## Glycine max GLYMA_04G199200 – E2 ubiquitin-conjugating enzyme [A0A0R4J375]

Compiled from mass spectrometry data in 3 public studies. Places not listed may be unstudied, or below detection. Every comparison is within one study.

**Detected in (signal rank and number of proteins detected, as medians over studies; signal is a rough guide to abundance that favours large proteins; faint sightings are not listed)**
• leaf [no. 2200 of 7200 (1 study)]
• radicle [no. 1800 of 3100 (1 study)]
• root [no. 3300 of 5500 (1 study)]